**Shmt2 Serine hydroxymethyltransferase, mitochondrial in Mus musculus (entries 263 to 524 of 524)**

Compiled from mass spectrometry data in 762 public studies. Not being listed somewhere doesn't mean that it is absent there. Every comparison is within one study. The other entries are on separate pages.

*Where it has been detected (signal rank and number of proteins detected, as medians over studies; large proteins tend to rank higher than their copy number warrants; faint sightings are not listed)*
- lung neutrophils — rank 1500 of 4000 (2 studies, 1000 to 2000)
- dentate gyrus — rank 1500 of 3800 (2 studies, 1300 to 1600)
- olfactory bulb — rank 1500 of 3600 (3 studies, 1200 to 1900)
- peritoneal macrophages — rank 2000 of 6800 (1 study)
- aorta — rank 1600 of 4400 (3 studies, 1300 to 1700)
- epididymal white adipose tissue — rank 1800 of 5300 (4 studies, 800 to 2300)
- glomerular endothelial cells — rank 1500 of 4000 (1 study)
- visceral adipose tissue — rank 1900 of 6300 (2 studies, 1300 to 2600)
- gonadal adipose tissue — rank 2000 of 6400 (1 study)
- full-grown oocytes — rank 1500 of 3800 (2 studies, 960 to 2100)
- muscle — rank 1500 of 3500 (1 study)
- testis — rank 1900 of 5900 (7 studies, 220 to 2100)
- skeletal muscle — rank 1500 of 3600 (11 studies, middle half 1300 to 1800)
- forebrain excitatory neurons — rank 1700 of 4700 (1 study)
- extensor digitorum longus muscle — rank 1500 of 3400 (2 studies, 1100 to 1900)
- cortex — rank 1900 of 5400 (2 studies, 1300 to 2500)
- brown adipose tissue — rank 1800 of 4600 (9 studies, middle half 1300 to 2000)
- thalamus — rank 2500 of 8800 (1 study)
- hippocampus — rank 1900 of 5300 (24 studies, middle half 1600 to 2400)
- cochlea — rank 1000 of 1500 (1 study)
- adipose tissue — rank 2100 of 6500 (1 study)
- oocytes — rank 1600 of 3700 (3 studies, 770 to 2200)
- round spermatids — rank 2100 of 6100 (2 studies, 1600 to 2600)
- subcutaneous white adipose tissue — rank 2100 of 6100 (3 studies, 1900 to 2100)
- frontal cortex — rank 2000 of 5400 (2 studies, 1300 to 2700)
- striatum — rank 2100 of 6100 (6 studies, 1400 to 3300)
- liver endothelial cells — rank 1800 of 4100 (1 study)
- saliva — rank 1400 of 2700 (1 study)
- subcutaneous adipose tissue — rank 2200 of 6200 (2 studies, 1900 to 2500)
- flexor digitorum brevis muscle — rank 1200 of 1700 (1 study)
- cerebral cortex — rank 2000 of 5000 (11 studies, middle half 1700 to 2300)
- spinal cord — rank 1700 of 3500 (3 studies, 1700 to 1900)
- brainstem — rank 1700 of 3300 (1 study)
- brain — rank 2200 of 5400 (37 studies, middle half 1700 to 2400)
- corpus callosum — rank 2100 of 5100 (2 studies, 2100 to 2200)
- prefrontal cortex — rank 2200 of 5600 (4 studies, 1900 to 2500)
- 2-cell embryo — rank 1400 of 2200 (1 study)
- rectus femoris muscle — rank 1600 of 2700 (1 study)
- superior mesenteric artery — rank 1500 of 2400 (1 study)
- 1-cell embryo — rank 1600 of 2500 (1 study)
- circle of Willis — rank 2100 of 4000 (1 study)
- cultured hippocampal neurons — rank 2300 of 4400 (1 study)
- hypothalamus — rank 3000 of 6700 (4 studies, 2000 to 3200)
- mammary xenograft tumor (Homo sapiens with Mus musculus) — rank 5500 of 8300 (1 study)

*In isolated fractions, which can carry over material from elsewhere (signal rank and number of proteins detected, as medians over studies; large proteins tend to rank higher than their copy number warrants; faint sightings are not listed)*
- hepatic stellate cells, membranes — rank 15 of 3900 (1 study)
- mesothelial cells, membranes — rank 29 of 6000 (1 study)
- embryonic fibroblasts, chromatin gradient fraction 5 — rank 13 of 570 (1 study)
- embryonic fibroblasts, chromatin gradient fraction 4 — rank 36 of 1900 (1 study)
- bone marrow, membranes — rank 82 of 8500 (1 study)
- small intestinal epithelial cells, membranes — rank 72 of 6400 (1 study)
- liver, extracellular vesicles — rank 69 of 1400 (1 study)
- primary hepatocytes, insoluble fraction — rank 89 of 2200 (1 study)
- embryonic fibroblasts, membranes — rank 120 of 3700 (1 study)
- liver, mitochondria — rank 96 of 1800 (8 studies, middle half 70 to 140)
- embryonic fibroblasts, chromatin gradient fraction 3 — rank 72 of 990 (1 study)
- kidney, mitochondria — rank 80 of 1100 (2 studies, 56 to 100)
- embryonic stem cells, nuclear extract — rank 140 of 3200 (2 studies, 87 to 180)
- brown adipocytes, mitochondria — rank 140 of 3200 (1 study)
- 4T1 cells, big extracellular vesicles — rank 64 of 620 (1 study)
- RAW264.7 cells, extracellular vesicles — rank 79 of 930 (1 study)
- embryonic fibroblasts, chromatin gradient fraction 2 — rank 120 of 1900 (1 study)
- liver, cytoplasm — rank 230 of 6600 (1 study)
- GT1-7 cells, mitochondria — rank 160 of 3400 (1 study)
- SCLC cells, extracellular vesicles — rank 150 of 2300 (1 study)
- GT1-7 cells, light organelle pellet — rank 210 of 3500 (1 study)
- C2C12 cells, cytoplasm — rank 310 of 6900 (1 study)
- primary myoblasts, cytoplasm — rank 230 of 3800 (1 study)
- kidney tubular epithelial cells, mitochondria — rank 140 of 1400 (1 study)
- kidney, extracted fraction — rank 180 of 2300 (1 study)
- liver, nuclear extract — rank 320 of 6500 (1 study)
- splenic dendritic cells, intracellular compartment — rank 160 of 1500 (1 study)
- kidney, nuclear extract — rank 370 of 7200 (1 study)
- liver, extracellular matrix — rank 240 of 2800 (1 study)
- pancreas, soluble fraction — rank 320 of 4000 (1 study)
- J774 macrophages, light membranes — rank 300 of 3100 (1 study)
- frontal cortex, synaptosomes — rank 300 of 3000 (1 study)
- cerebellar neurons, axons — rank 200 of 1100 (1 study)
- embryonic stem cells, cytosol — rank 350 of 3300 (1 study)
- stem cells, chromatin — rank 400 of 4300 (1 study)
- pluripotent stem cells, chromatin — rank 460 of 5600 (1 study)
- liver, membranes — rank 360 of 3500 (1 study)
- brown adipose tissue, mitochondria — rank 350 of 2900 (2 studies, 270 to 440)
- cancer-associated fibroblasts, culture medium — rank 400 of 3400 (1 study)
- iKras PDAC cells, OOPS organic phase — rank 360 of 2600 (1 study)
- hepatic stellate cells, cytosol — rank 390 of 3100 (1 study)
- small intestinal epithelial cells, cytosol — rank 490 of 4900 (1 study)
- cytotoxic T cells, culture medium — rank 240 of 1000 (1 study)
- heart left ventricle, soluble fraction — rank 470 of 3800 (1 study)
- embryonic stem cells, nucleus — rank 490 of 4200 (3 studies, 360 to 680)
- intestinal organoids, mitochondria — rank 420 of 2700 (1 study)
- T-cell blasts, T-cell immunological synaptosomes — rank 480 of 3300 (1 study)
- liver, nucleus — rank 470 of 2800 (1 study)
- RAW264.7 cells, phagosomes — rank 470 of 2800 (1 study)
- E0771 LM2 cells, plasma membrane — rank 520 of 3300 (1 study)
- small intestine, extracellular vesicles — rank 270 of 900 (1 study)
- T-cell blasts, exosomes — rank 510 of 3100 (1 study)
- cerebral cortex, synaptic fraction — rank 370 of 1700 (1 study)
- retina, membranes — rank 590 of 4200 (1 study)
- skeletal muscle, mitochondria — rank 300 of 1000 (1 study)
- cortical neurons, axons — rank 310 of 1100 (1 study)
- heart, mitochondria — rank 350 of 1200 (5 studies, 210 to 430)
- B16-F10 cells, protein aggregates — rank 410 of 1400 (1 study)
- brain, mitochondria — rank 620 of 3100 (1 study)
- 8661 pancreatic cancer cells, culture medium — rank 620 of 2600 (1 study)
- heart, membranes — rank 900 of 4900 (1 study)
- liver, post-nuclear supernatant — rank 810 of 3800 (1 study)
- neocortex, 80S ribosomes — rank 640 of 2200 (1 study)
- gastrocnemius muscle, soluble fraction — rank 920 of 4300 (1 study)
- mesothelial cells, cytosol — rank 930 of 4200 (1 study)
- primary hepatocytes, culture medium — rank 780 of 2900 (1 study)
- brain endothelial cells, extracellular vesicles — rank 1000 of 4900 (1 study)
- 9091 pancreatic cancer cells, culture medium — rank 790 of 2700 (1 study)
- heart, decellularized extracellular matrix — rank 770 of 2600 (1 study)
- cortical neuron soma, soma — rank 1200 of 5800 (1 study)
- synaptosomes — rank 850 of 3000 (1 study)
- cerebral cortex, synaptoneurosomes — rank 1400 of 8600 (1 study)
- bone marrow, cytoplasm — rank 1400 of 7300 (1 study)
- hippocampus, synaptosomes — rank 1400 of 6400 (2 studies, 1200 to 1500)
- cerebral cortex, synaptosomes — rank 1400 of 6400 (2 studies, 1100 to 1600)
- brain, membranes — rank 1100 of 3900 (1 study)
- embryonic stem cells, chromatin — rank 1400 of 6100 (2 studies, 1300 to 1500)
- MH-S cells, extracellular vesicles — rank 1200 of 4300 (1 study)
- lung, nuclear extract — rank 1900 of 7400 (1 study)
- C2C12 cells, nucleus — rank 1700 of 5800 (1 study)
- brain microvessels, microvascular fragments — rank 2200 of 9100 (1 study)
- gonadal white adipocytes, culture medium — rank 2000 of 6900 (1 study)

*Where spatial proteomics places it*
- mitochondrion — cortical neurons, primary neurons, liver, RAW264.7 cells

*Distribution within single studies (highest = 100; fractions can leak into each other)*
- kidney mitochondria 100, liver mitochondria 84, heart mitochondria 9, brown adipose tissue mitochondria 5
- mesangial cells 100, podocytes 41, glomerular endothelial cells 35
- liver 100, kidney 93, brain 22
- kidney 100, thymus 35, spleen 23, lung 9
- BV-2 cells 100, cultured microglia 17, microglia 9
- kidney 100, liver 85, brain 17
- kidney 100, liver 72, bone marrow 49, heart 32, down to subcutaneous white adipose tissue 11
- paw skin 100, dorsal spinal cord 34, dorsal root ganglion 29, sciatic nerve 26
- fractions of neural stem cells: nucleus 100, whole 35, cytosol 22
- fractions of 4T1 cells: blebbisomes 100, motile vesicles 72, 2800 g pellet 31, large extracellular vesicles 10, down to small extracellular vesicles 2

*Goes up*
- LPS + IL-4 stimulation vs naive — primary B cells from mouse lymph nodes, activated in culture — 4.1x (n=3)
- activated vs naive — primary B cells from mouse lymph nodes — 4.3x (n=3)
- LPS and IL-4 (24 h) vs naive — CD19+ B cells sorted from lymph nodes of adult C57BL/6 mice — 4.1x (n=3)
- TLR9 ligand added vs none, in wild-type B cells stimulated with anti-IgM and anti-CD40 — splenic CD23+ B cells from mice, purified and stimulated in vitro — 1.6x (n=4)
- TLR9 ligand added vs none, in Rock1 knockout B cells stimulated with anti-IgM and anti-CD40 — splenic CD23+ B cells from mice, purified and stimulated in vitro — 1.6x (n=4)
- anti-CD40 (40 h) vs naive — B cells purified from lymph nodes of adult C57BL/6 mice — 2x (n=3)
- anti-CD40 + IL-4 (40 h) vs naive — B cells purified from lymph nodes of adult C57BL/6 mice — 4.6x (n=3)
- anti-IgM (40 h) vs naive — B cells purified from lymph nodes of adult C57BL/6 mice — 3.9x (n=3)
- anti-IgM + anti-CD40 (40 h) vs naive — B cells purified from lymph nodes of adult C57BL/6 mice — 4.9x (n=3); this study has 2 more such comparisons
- blastocyst vs full-grown oocyte — blastocysts from C57BL/6J female x PWK/PhJ male mice, cultured in vitro from 8-cell embryos vs full-grown oocytes of C57BL/6J female mice — 6.1x (n=2)
- Candida albicans infection (5 days) vs PBS injection — flow-sorted bone marrow neutrophils of adult mice — 2.1x (n=3)
- high-fat diet vs normal chow diet — interscapular brown adipose tissue of mice — 1.6x (n=4)
- 24 h anti-CD3/CD28 activation vs resting, wild type — naive CD4 T cells sorted from lymph nodes of mice — 4x (n=3)
- CD3/CD28 stimulation for 48 h vs not stimulated, Foxk1 knockout — CD8+ T cells from wild-type mice — 1.9x (n=4)
- DSS colitis vs untreated — FFPE colon tissue of mice — 1.8x (n=3)
- DSS colitis day 10 vs healthy — decellularized extracellular matrix of colon from mice — 7.1x (n=5)
- Citrobacter rodentium infection (14 days) vs uninfected, in epithelial Dhps-deleted mice — isolated colonic epithelial cells of mice — 1.9x (n=3)
- epithelial Dhps deletion vs floxed control, both infected with Citrobacter rodentium — isolated colonic epithelial cells of mice — 1.7x (n=3)
- wild-type C. rodentium-attached cells (6 dpi) vs uninfected — EpCAM+ colonic epithelial cells sorted from distal colon of C57BL/6 mice — 2x (n=3)
- CRM12 C. rodentium-attached cells (6 dpi) vs uninfected — EpCAM+ colonic epithelial cells sorted from distal colon of C57BL/6 mice — 1.8x (n=3)
- lysolecithin lesion at 7 dpi vs no injection — corpus callosum of mice — 1.5x (n=4)
- EGF + bFGF vs bFGF alone (10-day culture) — astrocytes cultured from postnatal cerebral cortex of C57BL/6J mice — 1.6x (n=4)
- day 3 vs day 0 of reprogramming, wild-type — mouse embryonic fibroblasts and early iPSC colonies during reprogramming with Yamanaka factors — 1.7x (n=3)
- day 3 vs day 0 of reprogramming, CYLD-deficient — mouse embryonic fibroblasts and early iPSC colonies during reprogramming with Yamanaka factors — 1.8x (n=3)
- Ctu1 knockout vs control, both with 50 nM rapamycin — mouse EPP2 pancreatic cancer cells with doxycycline-induced Cas9 — 1.7x (n=5)
- Elp3 knockout vs control, both with 50 nM rapamycin — mouse EPP2 pancreatic cancer cells with doxycycline-induced Cas9 — 1.6x (n=5)
- muscle-specific Taz knockout vs wild type, both on high-fat control diet — gastrocnemius muscle of adult male mice — 1.7x (n=5)
- muscle-specific Taz knockout vs wild type, both on high-fat diet with fish oil — gastrocnemius muscle of adult male mice — 1.6x (n=4)
- COX10 knockout vs wild type — gastrocnemius muscle of adult male mice — 4.6x (n=3)
- Ssbp1 knockout vs control — ultrapure mitochondria isolated from hearts of 11-week-old mice — 3.6x (n=5)
- Ssbp1 knockout vs control — ultrapure mitochondria isolated from hearts of 17-week-old mice — 6.4x (n=5)
- heterozygous Chchd10 mutant knock-in vs wild type — heart tissue of mice — 1.7x (n=4)
- cardiac-specific Cox10 knockout vs wild type — heart of young mice — 3x (n=5)
- Polrmt knockout vs control — Percoll-purified mitochondria from hearts of mice — 4.6x (n=9)
- Tfam knockout vs control — Percoll-purified mitochondria from hearts of mice — 7.2x (n=2)
- Mterf4 knockout vs control — Percoll-purified mitochondria from hearts of mice — 7.4x (n=4)
- Lrpprc knockout vs control — Percoll-purified mitochondria from hearts of mice — 5.3x (n=3); this study has 2 more such comparisons
- Barth syndrome model vs wild type, both given solvent — heart tissue of mice — 11x (n=3)
- Stard7 intestinal epithelial knockout vs Stard7 floxed control, in Apc+/Min mice — intestinal crypts from 100-day-old Apc+/Min mice — 2.2x (n=5)
- wild-type Citrobacter rodentium infection vs uninfected — intestinal epithelial cells isolated from the colon of mice — 1.7x (n=2)
- 4 weeks vs 1 week of age — kidney of C57BL/6J mice — 3x (n=10)
- Slc33a1 knockout with empty vector vs Slc33a1 cDNA add-back — Slc33a1 knockout KPK mouse lung cancer cells — 1.6x (n=3)
- 4 weeks vs 1 week of age — liver of C57BL/6J mice — 2.1x (n=10)
- liver-specific Lonp1 knockout vs wild type — liver of mice — 1.7x (n=3)
- bleomycin vs saline, in Vcan heterozygous mice — lung tissue of mice — 3.8x (n=3)
- 4F mini-oocytes (day 21) vs in vivo fully grown oocytes — oocyte-like cells (mini-oocytes) induced in culture from mouse embryonic stem cells vs fully grown oocytes collected from ovaries of mice — 2.9x (n=3)
- 8F mini-oocytes (day 21) vs in vivo fully grown oocytes — oocyte-like cells (mini-oocytes) induced in culture from mouse embryonic stem cells vs fully grown oocytes collected from ovaries of mice — 3.3x (n=3)
- 24 h activation with anti-CD3/CD28 vs resting, young mice — naive CD4+ T cells purified from spleens of mice — 3.7x (n=3)
- Mettl9 knockout vs wild type — neural stem cells differentiated in culture from mouse E14 embryonic stem cells — 1.8x (n=3)
- 24 h 2D culture of primary hepatocytes vs whole liver — primary hepatocytes isolated from liver of adult male C57BL/6NTac mice and 2D-cultured vs liver of adult male C57BL/6NTac mice — 2.5x (n=8)
- Mfn2 knockout vs control, at 8 weeks — YFP-high sorted Purkinje neurons of mice — 5.7x (n=3)
- Ube2h conditional knockout (Vav1-Cre) vs wild type — sorted blood reticulocytes of mice — 1.4x (n=3)
- activated (CD11a-positive) vs control (CD11a-negative) CD4+ T cells, in wild-type mice — flow-sorted splenic CD4+ T cells from Plasmodium chabaudi-infected mice at day 6 of infection — 2x (n=3)
- activated (CD11a-positive) vs control (CD11a-negative) CD4+ T cells, in P2rx7 knockout mice — flow-sorted splenic CD4+ T cells from Plasmodium chabaudi-infected mice at day 6 of infection — 2.4x (n=3)

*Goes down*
- low-quality vs standard-quality feeder layer, medium at 6 h — conditioned medium of lethally irradiated mouse 3T3-J2 fibroblast feeder cells — 1.8x (n=3)
- Compound 27 Elovl1 inhibitor (5 days) vs vehicle — cytoplasmic fraction of bone marrow cells from INR leukemic mice co-cultured with bone marrow endothelial cells — 1.8x (n=3)
- Compound 27 Elovl1 inhibitor (7 days) vs vehicle — membrane fraction of bone marrow cells from INR leukemic mice co-cultured with bone marrow endothelial cells — 2.2x (n=3)
- aged vs postnatal day 25 — brain of mice — 2.5x (n=3)
- C. rodentium-attached vs non-attached cells, wild-type infection at 6 dpi — EpCAM+ colonic epithelial cells sorted from distal colon of C57BL/6 mice — 1.4x (n=3)
- C. rodentium-attached vs non-attached cells, CRM12 infection at 6 dpi — EpCAM+ colonic epithelial cells sorted from distal colon of C57BL/6 mice — 1.3x (n=3)
- Usp30 knockout vs wild type, IL-2 maintained — in vitro activated cytotoxic T lymphocytes from mouse, maintained in IL-2 — 4.1x (n=4)
- Usp30 knockout vs wild type, both restimulated with anti-CD3 for 4.5 h — in vitro activated cytotoxic T lymphocytes from mouse, maintained in IL-2 — 3.7x (n=4)
- Usp30 knockout vs wild type, both restimulated with anti-CD3 for 4.5 h plus cycloheximide — in vitro activated cytotoxic T lymphocytes from mouse, maintained in IL-2 — 4.1x (n=4)
- oxaliplatin (50 uM, 48 h) vs vehicle — cultured dorsal root ganglion explants of adult wild-type mice — 1.7x (n=4)
- 48 h vs 0 h — mouse embryonic stem cell-derived gastruloids — 2.2x (n=3)
- 72 h vs 0 h — mouse embryonic stem cell-derived gastruloids — 2.8x (n=3)
- 96 h vs 0 h — mouse embryonic stem cell-derived gastruloids — 2.2x (n=3)
- 120 h vs 0 h — mouse embryonic stem cell-derived gastruloids — 1.9x (n=3)
- Pam3CSK4 priming then transfected lipid IVa vs untreated — immortalized bone-marrow-derived macrophages from mice — 1.8x (n=3)
- differentiated enterocyte-like state (Wnt inhibition with IWP-2) vs crypt-like state (Wnt stimulation with CHIR99021) — mini-gut organoids grown from mouse Lgr5+ intestinal stem cells in Matrigel — 1.9x (n=3)
- differentiated (Wnt inhibition, IWP-2) vs crypt-like (Wnt stimulation, CHIR99021) — mini-gut organoids grown in Matrigel from mouse Lgr5+ intestinal stem cells — 1.9x (n=3)
- 4-OHT-induced Cdk8 deletion (Cdk8/19 knockout) vs ethanol vehicle — small intestinal organoids from VillinCreER T2 Cdk8 flox/flox Cdk19 knockout mice — 1.6x (n=3)
- unilateral ureteral obstruction vs sham operation — kidney of adult mice — 5.5x (n=5)
- NRF1 knockout vs control — liver of adult C57BL/6 mice — 1.5x (n=12)
- hepatocyte Tsc1 knockout with RagA GTP vs wild type — livers of adult female mice after 24 h fasting — 1.7x (n=4)
- hepatocyte-specific Atg7 knockout vs control — cytoplasmic fraction of livers from 3-month-old C57BL/6 mice — 1.7x
- 450 mOsm/l medium vs 350 mOsm/l control, both at 37 °C — quiescent primary lung fibroblasts from mice, grown to confluence in culture — 1.7x (n=2)
- tirapazamine-resistant subline (kept in 5 µM tirapazamine) vs parental line — mouse MH22a hepatoma cells — 1.3x (n=3)
- lean-mouse adipocyte EVs (ultracentrifugation) vs vehicle — SILAC heavy-labelled mouse MIN6 insulinoma cells — 1.6x (n=4)
- E15.5 vs E14 — neocortex lysate of CD-1 mice — 1.5x (n=3)
- P0 vs E17 — neocortex lysate of CD-1 mice — 1.6x (n=3)
- E17 vs E15.5 — polysome fraction from neocortex of CD-1 mice — 1.6x (n=3)
- valinomycin vs vehicle — mouse NIH-3T3 fibroblasts — 1.6x (n=3)
- cycloheximide vs control — mouse NIH/3T3 fibroblasts — 1.7x (n=4)
- postnatal day 5 vs day 2 — oocytes isolated from mouse ovaries — 1.9x (n=6)
- postnatal day 10 vs day 5 — oocytes isolated from mouse ovaries — 1.7x (n=6)
- 14-week-old vs 4-week-old females — sciatic nerve of C57BL/6J mice — 1.8x (n=3)
- 4 weeks vs 1 week of age — spleen of C57BL/6J mice — 1.6x (n=10)

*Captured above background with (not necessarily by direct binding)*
- Twinkle-APEX2 vs empty vector — APEX2 proximity-labelling streptavidin pull-downs from mouse C2C12 myoblasts — 390x (n=3)
- Twinkle-K320E-APEX2 vs empty vector — APEX2 proximity-labelling streptavidin pull-downs from mouse C2C12 myoblasts — 210x (n=3)
- VGLL3-Flag pull-down vs empty vector control, differentiated myotubes — anti-FLAG pull-downs from mouse C2C12 myotubes differentiated for 72 h and transduced with retrovirus — 2.1x (n=3)
- TurboID pull-down vs general negative control — TurboID streptavidin pull-downs from mouse embryonic fibroblast cells — 2.1x (n=5)
- EGFP-Fis1 pull-down vs EGFP-OMP25 pull-down — anti-GFP pull-downs from mouse fibroblasts expressing EGFP-tagged bait — 6.9x (n=3)
- APEX2-CCNF biotinylation with biotin-phenol vs without biotin-phenol — streptavidin pull-downs from mouse N2a cells stably expressing myc-APEX2-CCNF — 4x (n=3)
- HA-FLAG-CCNF pull-down vs HA-FLAG-TBC1D7 pull-down — anti-HA pull-downs from mouse N2a cells stably expressing HA-FLAG-tagged proteins — 4.9x (n=3)
- BIN1 isoform 1-TurboID vs cytosolic TurboID proximity labeling — streptavidin pull-downs of TurboID-biotinylated proteins from mouse N2a neuroblastoma cells stably expressing TurboID, labelled with 50 µM biotin for 30 min — 2.1x (n=3)
- SSBP1 antibody vs PABPC1 antibody — antibody-guided proximity-labeling pull-downs from mouse RAW264.7 macrophage cells — 2.9x (n=3)

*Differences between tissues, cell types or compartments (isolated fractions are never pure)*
- big EVs vs small EVs — Mus musculus 4T1 cells — quantified only in big EVs (n=3)
- MoVes vs small EVs — extracellular vesicles from mouse 4T1 breast cancer cells — 38x higher (n=3)
- MoVes vs large EVs — extracellular vesicles from mouse 4T1 breast cancer cells — 6.4x higher (n=3)
- brain capillary fraction vs whole brain lysate — Mus musculus — 2.2x higher (n=4)
- isolated brain endothelial cells vs full brain tissue — Mus musculus — 2x higher (n=4)
- cerebellum vs hippocampus, males — Mus musculus synaptic membranes — 1.6x higher (n=4)
- cranial vs spinal motor neurons, both untreated at 0 h — Mus musculus — 1.6x higher (n=2)
- heart vs brown adipose tissue — Mus musculus mitochondria — 1.7x higher (n=5)
- kidney vs brain — Mus musculus — 4.3x higher (n=2)
- kidney vs brain — Mus musculus — 5.7x higher (n=2)
- abscess vs cortex, 4 days post infection — Mus musculus — 2.1x lower (n=3)
- liver vs heart — Mus musculus mitochondria — 9.5x higher (n=5)
- liver vs brain — Mus musculus — 4.6x higher (n=2)
- pericentric heterochromatin vs whole nuclei, liver — Mus musculus liver — 6.9x lower (n=3)
- liver vs brain — Mus musculus — 4.9x higher (n=2)
- lung vs kidney — Mus musculus — 12x lower (n=3)
- lung vs liver, ZT7 — Mus musculus nuclear extract — 6.6x lower (n=3)
- lung vs liver, ZT10 — Mus musculus nuclear extract — 15x lower (n=3)
- mesangial cells vs endothelial cells — Mus musculus — 2.9x higher (n=5)
- nucleus vs whole cell input — mouse neural stem cells — 2.9x higher (n=4)
- nucleus vs cytosol — mouse neural stem cells — 4.5x higher (n=4)
- outer nuclear layer vs photoreceptor segments, in control mice — Mus musculus — 3.7x lower (n=6)
- right atrium vs right ventricle — heart tissue of mice — 1.6x lower (n=3)
- TIS vs parental cell lysate — Mus musculus T-cell blasts — 2.3x lower (n=3)
- exosomes vs parental cell lysate — Mus musculus T-cell blasts — 5.3x lower (n=3)

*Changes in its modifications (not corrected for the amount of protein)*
- S266 phosphorylation (Q9CZN7): HBSS starvation (1 h) vs fed DMEM, in ULK1-re-expressing cells — ULK1/ULK2 double knockout mouse embryonic fibroblasts — 3x higher (n=5)
- T420 phosphorylation (Q9CZN7): HBSS starvation (1 h) vs fed DMEM, in ULK1-re-expressing cells — ULK1/ULK2 double knockout mouse embryonic fibroblasts — 2.5x higher (n=5)
- T420 phosphorylation (Q9CZN7): 450 mOsm/l medium vs 350 mOsm/l control, both at 37 °C — quiescent primary lung fibroblasts from mice, grown to confluence in culture — 1.6x lower (n=2)